== Mus musculus Bex2 – Protein BEX2 [Q9WTZ8] ==

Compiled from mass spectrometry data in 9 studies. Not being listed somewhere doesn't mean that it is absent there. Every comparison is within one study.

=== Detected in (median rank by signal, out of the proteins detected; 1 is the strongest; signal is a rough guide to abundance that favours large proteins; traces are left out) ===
• hypothalamus: #3300 of 6700 (4 studies, 1900 to 4900)
• thalamus: #4800 of 8800 (1 study)
• spinal cord stem cell cultures: #4600 of 7700 (1 study)
• brain: #5300 of 8300 (1 study)

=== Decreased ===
• NMDA-induced chemical LTD vs untreated, in primary cortical neurons cultured from E16.5 C57BL/6 mouse embryos: 2.1-fold (n=4)

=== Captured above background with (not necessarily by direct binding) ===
• SMNDC1 pull-down vs control pull-down, in beta-TC3 mouse pancreatic beta cells: quantified only in SMNDC1 IP (n=2)